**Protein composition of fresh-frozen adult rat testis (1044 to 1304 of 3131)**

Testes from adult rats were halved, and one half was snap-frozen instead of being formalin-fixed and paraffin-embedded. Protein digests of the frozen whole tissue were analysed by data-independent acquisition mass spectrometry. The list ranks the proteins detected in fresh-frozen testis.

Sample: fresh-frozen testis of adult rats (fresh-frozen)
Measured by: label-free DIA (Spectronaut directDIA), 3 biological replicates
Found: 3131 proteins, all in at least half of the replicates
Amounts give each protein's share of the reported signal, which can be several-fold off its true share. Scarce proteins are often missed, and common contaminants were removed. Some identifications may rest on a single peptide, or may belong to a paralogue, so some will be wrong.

Ddx17 RNA helicase — 0.019%
Ehhadh Peroxisomal bifunctional enzyme — 0.019%
Gk Glycerol kinase — 0.019%
Pcca Propionyl-CoA carboxylase alpha chain, mitochondrial — 0.019%
Wdr77 Methylosome protein WDR77 — 0.019%
Cnn1 Calponin-1 — 0.019%
Dpep1 Dipeptidase 1 — 0.019%
Srsf10 Serine and arginine rich splicing factor 10 — 0.019%
Crybg3 Crystallin beta-gamma domain containing 3 — 0.019%
Plg Plasminogen — 0.019%
Bhmt Betaine-homocysteine S-methyltransferase — 0.019%
Sf3b3 Splicing factor 3B subunit 3 — 0.019%
Rbm39 RNA binding motif protein 39 — 0.019%
Tnpo3 Transportin 3 — 0.019%
Copz1 Coatomer subunit zeta — 0.019%
Hnrnpul1 Heterogeneous nuclear ribonucleoprotein U-like 1 — 0.019%
Ctsc Dipeptidyl peptidase 1 — 0.019%
Col18a1 Collagen alpha-1(XVIII) chain — 0.019%
Hspg2 Basement membrane-specific heparan sulfate proteoglycan core protein — 0.019%
Ces1c Carboxylesterase 1C — 0.019%
Snu13 NHP2-like protein 1 — 0.019%
Ckap5 Cytoskeleton-associated protein 5 — 0.019%
Nme1 Nucleoside diphosphate kinase A — 0.019%
Cab39 Calcium binding protein 39 — 0.019%
Gapvd1 GTPase activating protein and VPS9 domains 1 — 0.019%
Rcc2 Protein RCC2 — 0.019%
Kiaa1210 KIAA1210 homolog — 0.019%
Farsb Phenylalanine--tRNA ligase beta subunit — 0.019%
Dnaaf1 Dynein axonemal assembly factor 1 — 0.019%
Fgb Fibrinogen beta chain — 0.018%
Cyrib CYFIP related Rac1 interactor B — 0.018%
Uba2 SUMO-activating enzyme subunit 2 — 0.018%
Afm Afamin — 0.018%
Gmfb Glia maturation factor beta — 0.018%
Eif3l Eukaryotic translation initiation factor 3 subunit L — 0.018%
Prss37 Serine protease 37 — 0.018%
Hist2h3c2 — 0.018%
Spaca9 Sperm acrosome-associated protein 9 — 0.018%
Gps1 G protein pathway suppressor 1 — 0.018%
Etfa Electron transfer flavoprotein subunit alpha, mitochondrial — 0.018%
Micos13 MICOS complex subunit MIC13 — 0.018%
Dhx15 RNA helicase — 0.018%
Crabp1 Cellular retinoic acid-binding protein 1 — 0.018%
Pfkp ATP-dependent 6-phosphofructokinase, platelet type — 0.018%
Adrm1 Proteasomal ubiquitin receptor ADRM1 — 0.018%
Rab10 small monomeric GTPase — 0.018%
Echdc1 Ethylmalonyl-CoA decarboxylase — 0.018%
Eif3a Eukaryotic translation initiation factor 3 subunit A — 0.018%
Tdrd6 Tudor domain-containing protein 6 — 0.018%
Nudt21 Cleavage and polyadenylation specificity factor subunit 5 — 0.018%
Snrnp70 U1 small nuclear ribonucleoprotein 70 kDa — 0.018%
Ufc1 Ubiquitin-fold modifier-conjugating enzyme 1 — 0.018%
Ada Adenosine deaminase — 0.018%
Acin1 Apoptotic chromatin condensation inducer 1 — 0.018%
Ndufb3 NADH dehydrogenase [ubiquinone] 1 beta subcomplex subunit 3 — 0.018%
Mea1 Male-enhanced antigen 1 — 0.018%
Snx27 Sorting nexin 27 — 0.018%
P16391 RT1 class I histocompatibility antigen, AA alpha chain — 0.018%
Fh Fumarate hydratase, mitochondrial — 0.018%
Pmm2 Phosphomannomutase — 0.018%
Cops6 COP9 signalosome complex subunit 6 — 0.018%
Ddx19a RNA helicase — 0.018%
Timm13 Mitochondrial import inner membrane translocase subunit Tim13 — 0.018%
Ropn1 Ropporin-1 — 0.018%
Dnaja1 DnaJ homolog subfamily A member 1 — 0.018%
Rab2b — 0.018%
Psmc6 26S proteasome regulatory subunit 10B — 0.018%
Prss21 Serine protease 21 — 0.018%
Sfxn3 Sideroflexin-3 — 0.018%
Sh3bgrl SH3 domain-binding glutamic acid-rich-like protein 1 — 0.018%
U2af1 U2 small nuclear RNA auxiliary factor 1 — 0.018%
Rpl18a Large ribosomal subunit protein eL20 — 0.018%
G3bp1 Ras GTPase-activating protein-binding protein 1 — 0.018%
Mrpl12 Large ribosomal subunit protein bL12m — 0.018%
Iars1 Isoleucine--tRNA ligase, cytoplasmic — 0.018%
Gnai2 Guanine nucleotide-binding protein G(i) subunit alpha-2 — 0.018%
Fam136a Protein FAM136A — 0.018%
Eif5b Eukaryotic translation initiation factor 5B — 0.018%
Tbc1d21 TBC1 domain family member 21 — 0.018%
Capza2 F-actin-capping protein subunit alpha-2 — 0.018%
Apex1 DNA repair nuclease/redox regulator APEX1 — 0.018%
Eny2 Transcription and mRNA export factor ENY2 — 0.018%
Eci2 Enoyl-CoA delta isomerase 2 — 0.018%
Cyp11a1 Cholesterol side-chain cleavage enzyme, mitochondrial — 0.018%
Epb41l2 Erythrocyte membrane protein band 4.1-like 2 — 0.018%
Prpsap2 Phosphoribosyl pyrophosphate synthase-associated protein 2 — 0.018%
Trappc3 Trafficking protein particle complex subunit 3 — 0.018%
LOC103694557 — 0.018%
Kpna3 Importin subunit alpha — 0.017%
Fdx1 Adrenodoxin, mitochondrial — 0.017%
Lypla1 Acyl-protein thioesterase 1 — 0.017%
Dynlt1 Dynein light chain Tctex-type 1 — 0.017%
Ctsb Cathepsin B — 0.017%
Lman1 Protein ERGIC-53 — 0.017%
Rps27 Small ribosomal subunit protein eS27 — 0.017%
Atxn10 Ataxin-10 — 0.017%
Chmp3 Charged multivesicular body protein 3 — 0.017%
Ttll12 Tubulin tyrosine ligase like 12 — 0.017%
Cad Multifunctional protein CAD — 0.017%
Git1 ARF GTPase-activating protein GIT1 — 0.017%
Acadl Long-chain specific acyl-CoA dehydrogenase, mitochondrial — 0.017%
Ak1 Adenylate kinase isoenzyme 1 — 0.017%
Ftl1 Ferritin light chain 1 — 0.017%
Ttgn1 Trans-Golgi network integral membrane protein TGN38 — 0.017%
Tmsb4x Thymosin beta-4 — 0.017%
Pygb Glycogen phosphorylase, brain form — 0.017%
Rida 2-iminobutanoate/2-iminopropanoate deaminase — 0.017%
Pgam2 Phosphoglycerate mutase 2 — 0.017%
Fis1 Mitochondrial fission 1 protein — 0.017%
Lsm7 U6 snRNA-associated Sm-like protein LSm7 — 0.017%
Tubb6 — 0.017%
Prkar2a cAMP-dependent protein kinase type II-alpha regulatory subunit — 0.017%
Ak3 GTP:AMP phosphotransferase AK3, mitochondrial — 0.017%
Sh3bgrl3 SH3 domain-binding glutamic acid-rich-like protein 3 — 0.017%
Psmf1 Proteasome inhibitor PI31 subunit — 0.017%
Vamp3 Vesicle-associated membrane protein 3 — 0.017%
Rrbp1 Ribosome-binding protein 1 — 0.017%
Rab21 Ras-related protein Rab-21 — 0.017%
Ube2k Ubiquitin-conjugating enzyme E2 K — 0.017%
Raly RALY heterogeneous nuclear ribonucleoprotein — 0.017%
Sptbn2 Spectrin beta chain, non-erythrocytic 2 — 0.017%
Hba-a3 Hemoglobin alpha, adult chain 3 — 0.017%
Cops5 COP9 signalosome complex subunit 5 — 0.017%
Cep72 Centrosomal protein of 72 kDa — 0.017%
Tpm4 Tropomyosin alpha-4 chain — 0.017%
Cenpv Centromere protein V — 0.017%
Copb2 Coatomer subunit beta' — 0.017%
Snrpa U1 small nuclear ribonucleoprotein A — 0.017%
Pecr Peroxisomal trans-2-enoyl-CoA reductase — 0.017%
Hsd17b12 Very-long-chain 3-oxoacyl-CoA reductase — 0.017%
Hint2 Histidine triad nucleotide binding protein 2 — 0.017%
Sgta Small glutamine-rich tetratricopeptide repeat-containing protein alpha — 0.017%
Uba3 NEDD8-activating enzyme E1 catalytic subunit — 0.017%
Nucb2 Nucleobindin-2 — 0.017%
Rpl22l1 — 0.017%
Mars1 Methionine--tRNA ligase, cytoplasmic — 0.017%
Fahd2a Oxaloacetate tautomerase Fahd2a, mitochondrial — 0.017%
Pfkm ATP-dependent 6-phosphofructokinase — 0.017%
Ndufab1 Acyl carrier protein — 0.017%
Bola2l2 BolA-like protein 2 — 0.017%
Cope Coatomer subunit epsilon — 0.017%
Arpc2 Actin-related protein 2/3 complex subunit 2 — 0.017%
Gda — 0.017%
Nono Non-POU domain-containing octamer-binding protein — 0.017%
Prkra Interferon-inducible double-stranded RNA-dependent protein kinase activator A — 0.017%
Atp5mk ATP synthase F(0) complex subunit k, mitochondrial — 0.017%
Cd36 Platelet glycoprotein 4 — 0.017%
Prkar2b cAMP-dependent protein kinase type II-beta regulatory subunit — 0.017%
Btf3l4 Transcription factor BTF3 — 0.017%
Mix23 Protein MIX23 — 0.017%
Abhd5 1-acylglycerol-3-phosphate O-acyltransferase ABHD5 — 0.016%
Dnali1 Axonemal dynein light intermediate polypeptide 1 — 0.016%
Ppih Peptidyl-prolyl cis-trans isomerase — 0.016%
Dr1 Protein Dr1 — 0.016%
Pdhx Dihydrolipoamide acetyltransferase component of pyruvate dehydrogenase complex — 0.016%
Snrpa1 Small nuclear ribonucleoprotein polypeptide A' — 0.016%
Psmd5 26S proteasome non-ATPase regulatory subunit 5 — 0.016%
Emb Embigin — 0.016%
Npepps Aminopeptidase — 0.016%
Rcn2 Reticulocalbin-2 — 0.016%
Ppp1r2 Protein phosphatase inhibitor 2 — 0.016%
Nploc4 Nuclear protein localization protein 4 homolog — 0.016%
Fbp1 Fructose-1,6-bisphosphatase 1 — 0.016%
Acsl3 Fatty acid CoA ligase Acsl3 — 0.016%
Tm9sf2 Transmembrane 9 superfamily member 2 — 0.016%
Sh3gl3 Endophilin-A3 — 0.016%
Pfn2 Profilin-2 — 0.016%
Odad2 Outer dynein arm-docking complex subunit 2 — 0.016%
Acot1 Acyl-coenzyme A thioesterase 1 — 0.016%
Pdcl2 Phosducin-like 2 — 0.016%
Aqp8 Aquaporin-8 — 0.016%
Stat4 — 0.016%
Ndufa8 NADH dehydrogenase [ubiquinone] 1 alpha subcomplex subunit 8 — 0.016%
Dync1li2 Cytoplasmic dynein 1 light intermediate chain 2 — 0.016%
Cfdp1 Craniofacial development protein 1 — 0.016%
Synpr Synaptoporin — 0.016%
Snrnp200 U5 small nuclear ribonucleoprotein 200 kDa helicase — 0.016%
Snx1 Sorting nexin-1 — 0.016%
Fam221a Protein FAM221A — 0.016%
Vps13a Vacuolar protein sorting 13 homolog A — 0.016%
Erhl1 Enhancer of rudimentary homolog — 0.016%
Itih3 Inter-alpha-trypsin inhibitor heavy chain H3 — 0.016%
Septin9 Septin-9 — 0.016%
Ppp2cb Serine/threonine-protein phosphatase 2A catalytic subunit beta isoform — 0.016%
Sf3a3 Splicing factor 3a, subunit 3 — 0.016%
Serpinc1 Serpin family C member 1 — 0.016%
Eif3g Eukaryotic translation initiation factor 3 subunit G — 0.016%
Hmga1 High mobility group protein HMG-I/HMG-Y — 0.016%
Txndc5 protein disulfide-isomerase — 0.016%
Yars1 Tyrosine--tRNA ligase, cytoplasmic — 0.016%
S100a11 Protein S100-A11 — 0.016%
Boll Protein boule-like — 0.016%
Mfap4 Microfibril associated protein 4 — 0.016%
Pdcd4 Programmed cell death protein 4 — 0.016%
Mt-atp8 ATP synthase F(0) complex subunit 8 — 0.016%
Lsm8 — 0.016%
Allc Probable inactive allantoicase — 0.016%
Pfdn1 Prefoldin subunit 1 — 0.016%
Smpx Small muscular protein — 0.016%
Cyb5r1 NADH-cytochrome b5 reductase 1 — 0.016%
Gca Grancalcin — 0.016%
Eloc Elongin-C — 0.016%
Lpcat3 Lysophospholipid acyltransferase 5 — 0.016%
Ssr4 Translocon-associated protein subunit delta — 0.016%
Vtn Aa1018 — 0.016%
Pdcd6 Programmed cell death protein 6 — 0.016%
Cuta Protein CutA — 0.016%
Rtca RNA 3'-terminal phosphate cyclase — 0.016%
Grhpr Glyoxylate reductase/hydroxypyruvate reductase — 0.016%
Dnajb3 DnaJ heat shock protein family (Hsp40) member B3 — 0.016%
Caprin1 Caprin-1 — 0.016%
Adss — 0.016%
Eps15 Epidermal growth factor receptor pathway substrate 15 — 0.016%
Fn1 Fibronectin — 0.016%
Kif16b Kinesin family member 16B — 0.016%
Cct6b Chaperonin containing TCP1 subunit 6B — 0.015%
Pitpna Phosphatidylinositol transfer protein alpha isoform — 0.015%
Gcn1 Stalled ribosome sensor GCN1 — 0.015%
Klc2 Kinesin light chain — 0.015%
Ide Insulin-degrading enzyme — 0.015%
Akap12 A-kinase anchor protein 12 — 0.015%
Abcb6 ATP-binding cassette sub-family B member 6 — 0.015%
Nars1 Asparagine--tRNA ligase, cytoplasmic — 0.015%
Cdc34 Cell division cycle 34, ubiqiutin conjugating enzyme — 0.015%
Tcerg1 Transcription elongation regulator 1 — 0.015%
Rpl7-ps3 Ab2-073 — 0.015%
Sec22b Vesicle-trafficking protein SEC22b — 0.015%
Eif2s3y Eukaryotic translation initiation factor 2 subunit 3, Y-linked — 0.015%
Tln1 Talin 1 — 0.015%
Pfn3 Profilin-3 — 0.015%
Ndufb10 NADH dehydrogenase [ubiquinone] 1 beta subcomplex subunit 10 — 0.015%
Tmem43 Transmembrane protein 43 — 0.015%
Hsd3b 3 beta-hydroxysteroid dehydrogenase/Delta 5-->4-isomerase type 2 — 0.015%
Reep5 Receptor expression-enhancing protein 5 — 0.015%
Psmd7 Proteasome 26S subunit, non-ATPase 7 — 0.015%
Ldhc L-lactate dehydrogenase C chain — 0.015%
Hdgfl3 Hepatoma-derived growth factor-related protein 3 — 0.015%
Dnaja4 DnaJ (Hsp40) homolog, subfamily A, member 4 — 0.015%
Col4a2 Collagen type IV alpha 2 chain — 0.015%
Ehd3 EH domain-containing protein 3 — 0.015%
Ahcyl1 Adenosylhomocysteinase-like 1 — 0.015%
Izumo4 IZUMO family member 4 — 0.015%
Nudt11 Diphosphoinositol polyphosphate phosphohydrolase 3-alpha — 0.015%
Gars1 Glycine--tRNA ligase — 0.015%
Por NADPH--cytochrome P450 reductase — 0.015%
Abat 4-aminobutyrate aminotransferase, mitochondrial — 0.015%
Rbmxl1 RNA binding motif protein, X-linked-like-1 — 0.015%
Qki KH domain-containing RNA-binding protein QKI — 0.015%
Nans N-acetylneuraminate-9-phosphate synthase — 0.015%
Rtn3 Reticulon-3 — 0.015%
Ppial4g Peptidyl-prolyl cis-trans isomerase — 0.015%
Dnm1l Dynamin-1-like protein — 0.015%
Snrpf Small nuclear ribonucleoprotein F — 0.015%
Cops2 COP9 signalosome complex subunit 2 — 0.015%
Gtsf1 Gametocyte specific factor 1 — 0.015%
Akr7a3 Aldo-keto reductase family 7 member A3 — 0.015%
Prpf8 Pre-mRNA-processing-splicing factor 8 — 0.015%
Dad1 Dolichyl-diphosphooligosaccharide--protein glycosyltransferase subunit DAD1 — 0.015%
Cd47 Leukocyte surface antigen CD47 — 0.015%
Usp7 Ubiquitin carboxyl-terminal hydrolase 7 — 0.015%
Ghitm Growth hormone-inducible transmembrane protein — 0.015%